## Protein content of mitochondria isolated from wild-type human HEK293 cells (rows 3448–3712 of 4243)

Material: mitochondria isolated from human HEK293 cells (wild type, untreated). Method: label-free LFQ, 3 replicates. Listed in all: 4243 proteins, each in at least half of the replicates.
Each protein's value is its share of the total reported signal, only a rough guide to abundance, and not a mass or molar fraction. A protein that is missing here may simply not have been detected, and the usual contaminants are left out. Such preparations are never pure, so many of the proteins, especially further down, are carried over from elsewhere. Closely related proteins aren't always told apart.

symbol	abundance (ppm)	found in	usual location
BOLA1	6.6	3/3	mitochondrion
QKI	6.6	3/3	nucleus and cytoplasm
ADCY9	6.6	3/3	cell membrane
WBP11	6.6	3/3	nucleus and cytoplasm
CHPF2	6.6	3/3	Golgi
MARCHF6	6.6	3/3	endoplasmic reticulum
RAB8B	6.6	2/3	cell membrane and cytoplasmic vesicle
PRR11	6.6	3/3	cytoplasm and nucleus
TMEM167A	6.6	3/3	Golgi
EPHA3	6.5	3/3	cell membrane and secreted
FAM234B	6.5	3/3	membrane and Golgi
TUBGCP4	6.5	3/3	cytoplasm and cytoskeleton
TOM1L1	6.5	3/3	Golgi and endosome membrane
ACYP1	6.5	3/3	
MAOB	6.5	2/3	mitochondrion
CARHSP1	6.5	3/3	cytoplasm and p-body
B4GALT3	6.4	3/3	Golgi
KIF20A	6.4	3/3	Golgi and cytoplasm
STX2	6.4	3/3	membrane
SWAP70	6.4	3/3	cytoplasm and cell membrane
CD99L2	6.4	3/3	cell membrane and cell junction
DERL2	6.4	3/3	endoplasmic reticulum
MINK1	6.4	3/3	cytoplasm and postsynaptic density
POLR1D	6.4	3/3	nucleus and nucleolus
MYCBP2	6.4	3/3	nucleus and cell projection
BORCS8	6.4	3/3	lysosome
COMMD3	6.3	3/3	cytoplasm and nucleus
LIN7A	6.3	3/3	cell membrane and basolateral cell membrane
MANEA	6.3	2/3	Golgi
PPP1R8	6.3	3/3	nucleus and cytoplasm
PIGG	6.3	2/3	endoplasmic reticulum
RUFY1	6.3	3/3	early endosome membrane
PSMF1	6.3	3/3	cytoplasm and endoplasmic reticulum
DAAM1	6.3	3/3	cytoplasm and cytoskeleton
ULK3	6.3	3/3	cytoplasm
NRDC	6.3	3/3	mitochondrion and cell projection
NSFL1C	6.3	3/3	nucleus and Golgi
RASAL2	6.3	3/3	
AK6	6.2	3/3	cytoplasm and nucleus
PIBF1	6.2	3/3	cytoplasm and cytoskeleton
BOP1	6.2	3/3	nucleus and nucleolus
AGPAT3	6.2	3/3	endoplasmic reticulum and nucleus
MFSD8	6.2	3/3	endosome membrane and lysosome
PIGW	6.2	3/3	endoplasmic reticulum
C1GALT1C1	6.2	3/3	membrane
NDRG3	6.2	3/3	
PAG1	6.2	3/3	cell membrane
GAK	6.2	3/3	cytoplasm and perinuclear region
SEPTIN6	6.2	2/3	cytoplasm and cytoskeleton
ELMO2	6.2	3/3	cytoplasm and cytosol
SPG21	6.2	3/3	cytoplasm and cytosol
DDX27	6.2	3/3	nucleus and nucleolus
MAP2K7	6.2	3/3	nucleus and cytoplasm
MARVELD2	6.2	3/3	cell membrane and cell junction
SLC15A4	6.1	3/3	lysosome and endosome membrane
PLEKHA1	6.1	3/3	cytoplasm and cell membrane
DCTN4	6.1	3/3	cytoplasm and cytoskeleton
VRK2	6.1	3/3	cytoplasm and endoplasmic reticulum
TES	6.1	3/3	cytoplasm and cell junction
COMMD8	6.1	2/3	cytoplasm and nucleus
CCDC22	6.1	3/3	endosome and cytoplasm
CEP43	6.1	3/3	cytoplasm and cytoskeleton
COL4A2	6.1	3/3	secreted and extracellular space
BOD1	6.1	3/3	cytoplasm and cytoskeleton
BCAM	6.1	3/3	cell membrane
LEPR	6.1	3/3	cell membrane and basolateral cell membrane
TMEM115	6.1	2/3	Golgi
NOP16	6	3/3	nucleus and nucleolus
SBF1	6	3/3	cytoplasm and perinuclear region
PKN1	6	3/3	cytoplasm and nucleus
SLC6A6	6	2/3	cell membrane
NUDT16L1	6	3/3	nucleus
CUL4B	6	3/3	cytoplasm and nucleus
ARHGAP5	6	3/3	cytoplasm and cell membrane
SERPINB6	6	3/3	cytoplasm
STIM2	6	3/3	endoplasmic reticulum
POLD1	6	3/3	nucleus
NOL9	6	3/3	nucleus and nucleolus
IRAK1	6	3/3	cytoplasm and nucleus
GAR1	6	3/3	nucleus and nucleolus
DUSP3	6	3/3	nucleus and cytoplasm
NAAA	6	3/3	lysosome and membrane
RNF114	6	3/3	cytoplasm and nucleus
FAM8A1	6	3/3	membrane
BMS1	6	3/3	nucleus and nucleolus
PRKAG1	5.9	3/3	
ARVCF	5.9	3/3	cell junction and adherens junction
DOCK9	5.9	3/3	endomembrane system
RMDN2	5.9	3/3	membrane and cytoplasm
TIA1	5.9	3/3	nucleus and cytoplasm
BORCS7	5.9	2/3	lysosome
RNPEP	5.9	3/3	secreted
COQ2	5.9	3/3	mitochondrion
TPRG1L	5.9	3/3	cytoplasmic vesicle and secretory vesicle
ARID1A	5.9	3/3	nucleus
CHMP2A	5.9	2/3	late endosome membrane and nucleus
SAFB2	5.9	2/3	cytoplasm and nucleus
TMA7	5.8	2/3	
MRI1	5.8	3/3	nucleus and cytoplasm
RAB2B	5.8	3/3	cell membrane and endoplasmic reticulum
CPNE1	5.8	3/3	nucleus and cytoplasm
PHF5A	5.8	3/3	nucleus
ELOVL4	5.8	2/3	endoplasmic reticulum
GTF3C3	5.8	3/3	nucleus
SYNE2	5.8	3/3	nucleus and sarcoplasmic reticulum membrane
NCOA4	5.8	3/3	cytoplasmic vesicle and autophagosome
TUBGCP3	5.8	3/3	cytoplasm and cytoskeleton
PRP4K	5.8	3/3	nucleus and chromosome
NCDN	5.8	3/3	cytoplasm and cytosol
ORC4	5.8	2/3	nucleus
ITSN1	5.8	3/3	endomembrane system and synapse
RHBDD1	5.7	3/3	endoplasmic reticulum and mitochondrion
NEURL4	5.7	3/3	cytoplasm and cytoskeleton
CDC20	5.7	3/3	cytoplasm and cytoskeleton
FIP1L1	5.7	3/3	nucleus
ACBD3	5.7	3/3	Golgi and mitochondrion
ARID2	5.7	3/3	nucleus
CFAP298	5.7	3/3	cytoplasm and cytoskeleton
TMEM186	5.7	2/3	mitochondrion
PYGB	5.7	3/3	
GUSB	5.7	3/3	lysosome
UBQLN4	5.7	3/3	nucleus and cytoplasm
RAB3GAP2	5.7	3/3	cytoplasm and endoplasmic reticulum
UTP18	5.6	3/3	nucleus and nucleolus
BLTP2	5.6	3/3	cell membrane and endoplasmic reticulum
TTF2	5.6	3/3	cytoplasm and nucleus
PTBP2	5.6	3/3	nucleus
ROR2	5.6	2/3	cell membrane
DVL3	5.6	3/3	cytoplasm
WDR41	5.6	3/3	cytoplasm
MDN1	5.6	3/3	nucleus and nucleolus
AP1S2	5.6	3/3	Golgi and cytoplasmic vesicle membrane
TTK	5.6	2/3	
TAPT1	5.6	3/3	cytoplasm and cytoskeleton
TMEM256	5.6	3/3	membrane
GTF3C2	5.6	3/3	nucleus
CIAPIN1	5.6	3/3	cytoplasm and nucleus
IL6ST	5.5	3/3	cell membrane and secreted
THOC1	5.5	3/3	nucleus and nucleoplasm
COBLL1	5.5	3/3	
FKRP	5.5	3/3	Golgi and secreted
MED4	5.5	3/3	nucleus
TOLLIP	5.5	2/3	cytoplasm and endosome
ACTR10	5.5	3/3	cytoplasm and cytoskeleton
LRP8	5.5	3/3	cell membrane and secreted
RALBP1	5.5	3/3	cell membrane and cytoplasm
RBM12	5.5	3/3	nucleus
EIF4A2	5.5	3/3	
FAM120A	5.5	3/3	cytoplasm and cell membrane
OFD1	5.5	3/3	cytoplasm and cytoskeleton
SLC25A26	5.5	2/3	mitochondrion
STX6	5.5	2/3	Golgi and recycling endosome membrane
GTPBP1	5.5	3/3	cytoplasm
CDK16/CDK17	5.5	3/3	cytoplasm and cytoplasmic vesicle
PPIC	5.4	2/3	cytoplasm
PI4K2B	5.4	3/3	cytoplasm and cytosol
FEM1B	5.4	3/3	cytoplasm and nucleus
SLC25A38	5.4	3/3	mitochondrion
TK2	5.4	2/3	mitochondrion
UGP2	5.4	3/3	cytoplasm
POLR2J/POLR2J3/POLR2J2	5.4	3/3	nucleus
DDX52	5.4	3/3	nucleus and nucleolus
VPS41	5.4	3/3	endosome membrane and late endosome membrane
CNTNAP1	5.4	3/3	membrane and cell junction
HLCS	5.4	2/3	cytoplasm and mitochondrion
ELOA	5.4	2/3	nucleus
BCL2L2	5.4	3/3	mitochondrion
PEF1	5.4	3/3	cytoplasm and endoplasmic reticulum
AIF1L	5.4	3/3	cytoplasm and cytoskeleton
RPS27L	5.4	2/3	
EXOSC7	5.4	3/3	nucleus and nucleolus
SAMD4B	5.4	3/3	cytoplasm and nucleus
SIRT2	5.4	3/3	nucleus and cytoplasm
SGPP1	5.3	3/3	endoplasmic reticulum and cell membrane
SPC25	5.3	3/3	nucleus and chromosome
C2CD2L	5.3	3/3	endoplasmic reticulum and cell membrane
FGFR2	5.3	3/3	cell membrane and Golgi
NIFK	5.3	2/3	nucleus and nucleolus
ZNF711	5.3	3/3	nucleus
SLC12A7	5.3	3/3	cell membrane
PRKCA	5.3	3/3	cytoplasm and cell membrane
PSPH	5.3	3/3	cytoplasm and cytosol
PNO1	5.3	2/3	nucleus and nucleolus
FKBP7	5.3	3/3	endoplasmic reticulum
PTPA	5.3	3/3	cytoplasm and nucleus
CARM1	5.3	3/3	nucleus and cytoplasm
RTN1	5.3	3/3	endoplasmic reticulum and Golgi
KCTD10	5.2	3/3	nucleus
RRP1	5.2	3/3	nucleus and nucleolus
PLD1	5.2	3/3	cytoplasm and perinuclear region
DOCK4	5.2	3/3	cell membrane and cell projection
BTF3L4	5.2	2/3	
MCOLN1	5.2	3/3	late endosome membrane and lysosome
PURA	5.2	2/3	nucleus
GLCE	5.2	3/3	Golgi
GGT7	5.2	3/3	membrane
SUZ12	5.2	3/3	nucleus
RFNG	5.2	3/3	Golgi
CRABP2	5.2	2/3	cytoplasm and endoplasmic reticulum
DRG2	5.2	3/3	nucleus and cytoplasm
PCSK6	5.1	3/3	secreted and endoplasmic reticulum
RBM15	5.1	2/3	nucleus and nucleoplasm
PPP1R15B	5.1	3/3	
VPS25	5.1	3/3	cytoplasm and endosome membrane
HPSE	5.1	3/3	lysosome and secreted
UPF3B	5.1	3/3	nucleus and cytoplasm
CHD8	5.1	3/3	nucleus
UBXN6	5.1	3/3	cytoplasm and cytosol
FAT1	5.1	3/3	cell membrane and nucleus
MMADHC	5.1	3/3	cytoplasm and mitochondrion
DCUN1D1	5.1	3/3	nucleus and cytoplasm
PGM3	5	3/3	
AAMP	5	2/3	cell membrane and cytoplasm
GTF3C4	5	2/3	nucleus
RNF122	5	2/3	Golgi and endoplasmic reticulum
TMEM141	5	2/3	membrane
RAB4B	5	3/3	cell membrane and early endosome membrane
CDC23	5	3/3	
TM7SF3	5	2/3	cell membrane
CHMP2B	5	2/3	cytoplasm and cytosol
CNNM2	5	3/3	cell membrane
GCLM	5	3/3	
RAB3GAP1	4.9	3/3	cytoplasm and endoplasmic reticulum
FNBP1L	4.9	3/3	cytoplasm and cytoskeleton
GATAD2B	4.9	3/3	nucleus and chromosome
WIPF2	4.9	3/3	cytoplasm and cytoskeleton
ERC1	4.9	3/3	cytoplasm and cytoskeleton
ANTXR1	4.9	3/3	cell membrane and cell projection
PGM1	4.9	3/3	cytoplasm
APPL1	4.9	3/3	early endosome membrane and nucleus
BID	4.9	3/3	cytoplasm and mitochondrion
LIN28B	4.8	3/3	nucleus and nucleolus
COLEC12	4.8	2/3	membrane
BCL2L11	4.8	3/3	endomembrane system and mitochondrion
SDE2	4.8	2/3	nucleus and cytoplasm
SLC25A37	4.8	3/3	mitochondrion
SAE1	4.8	3/3	nucleus
PLPP1	4.8	3/3	cell membrane and apical cell membrane
ZNF512	4.8	3/3	nucleus
ORMDL1	4.8	2/3	endoplasmic reticulum
TEX2	4.8	3/3	endoplasmic reticulum and nucleus
HMGN2/HMGN3	4.8	3/3	nucleus and cytoplasm
NUMBL	4.8	3/3	cytoplasm
DIP2A	4.8	3/3	cell membrane and mitochondrion
TIPRL	4.7	2/3	cytoplasm
ESRRA	4.7	3/3	nucleus and cytoplasm
ANAPC5	4.7	3/3	nucleus and cytoplasm
OXSR1	4.7	3/3	cytoplasm
NSA2	4.7	3/3	nucleus and nucleolus
LETM2	4.7	2/3	mitochondrion
MYO10	4.7	3/3	cytoplasm and cytosol
ENY2	4.7	2/3	nucleus and nucleoplasm
NOC4L	4.7	3/3	nucleus and nucleolus
SAR1B	4.7	2/3	endoplasmic reticulum and Golgi
GSTM3	4.7	3/3	cytoplasm
PIK3R3	4.7	2/3	
DIP2C	4.6	3/3	
COPS8	4.6	3/3	cytoplasm and nucleus
SPPL2B	4.6	3/3	cell membrane and Golgi
MAP7D3	4.6	2/3	cytoplasm and cytoskeleton
LSM1	4.6	3/3	cytoplasm and p-body
PTBP3	4.6	3/3	
WASHC4	4.6	3/3	early endosome
VASP	4.6	3/3	cytoplasm and cytoskeleton
EIF4E2	4.6	3/3	cytoplasm and p-body